Basic-leucine zipper (BZIP) transcription factor family protein (At1g58110) in Arabidopsis thaliana

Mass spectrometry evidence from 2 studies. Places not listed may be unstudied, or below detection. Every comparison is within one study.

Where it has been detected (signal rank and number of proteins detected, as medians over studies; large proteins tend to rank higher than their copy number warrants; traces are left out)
whole plant	#5300 of 10000 (1 study)

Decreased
Arabidopsis thaliana Col-0 plants | carbon starvation vs control with carbon | quantified only in control (n=4)
Arabidopsis thaliana plants | carbon starvation vs control with carbon, in atg8 nine-gene mutant | quantified only in atg8 control (n=4)